== ZPR1 – ZPR1 zinc finger in Macaca fascicularis [A0A7N9CC99] ==

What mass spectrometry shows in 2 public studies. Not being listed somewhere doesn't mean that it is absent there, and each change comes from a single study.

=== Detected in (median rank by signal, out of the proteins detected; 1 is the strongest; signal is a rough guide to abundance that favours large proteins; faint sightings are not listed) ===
- liver  #1700 of 4300 (1 study)
- spinal cord  #2200 of 5200 (1 study)
- cerebral cortex  #3400 of 5300 (1 study)